# DG 16:0_22:0

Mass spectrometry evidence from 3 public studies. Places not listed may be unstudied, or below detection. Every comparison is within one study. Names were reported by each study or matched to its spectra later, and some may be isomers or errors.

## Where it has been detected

* Abram cells (Canis lupus familiaris): 1 study
* Angus cells (Canis lupus familiaris): 1 study
* Bliley cells (Canis lupus familiaris): 1 study
* CMT12 cells (Canis lupus familiaris): 1 study
* CMT27 cells (Canis lupus familiaris): 1 study
* CTAC cells (Canis lupus familiaris): 1 study
* D17 cells (Canis lupus familiaris): 1 study
* Gracie cells (Canis lupus familiaris): 1 study
* Nike cells (Canis lupus familiaris): 1 study
* OS24 cells (Canis lupus familiaris): 1 study
* OSA8 cells (Canis lupus familiaris): 1 study
* Tyler1 cells (Canis lupus familiaris): 1 study
* brown adipose tissue (Mus musculus): 1 study
* small intestine (Mus musculus): 1 study
* liver (Mus musculus): 1 study
* liver tumor (Mus musculus): 1 study